Pleurotus ostreatus Aldo_ket_red domain-containing protein (PLEOSDRAFT_1053140) [A0A067P657]

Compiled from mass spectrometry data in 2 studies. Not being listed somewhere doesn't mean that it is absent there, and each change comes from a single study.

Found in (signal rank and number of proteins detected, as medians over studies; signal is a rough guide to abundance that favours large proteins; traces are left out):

* cultured cells | #440 of 3500 (2 studies, 220 to 670)

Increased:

* xylose only vs glucose only as carbon source, in Pleurotus ostreatus mycelium grown in submerged culture: 2.1× (n=2)
* 70% glucose/30% xylose vs glucose only as carbon source, in Pleurotus ostreatus mycelium grown in submerged culture: 1.6× (n=2)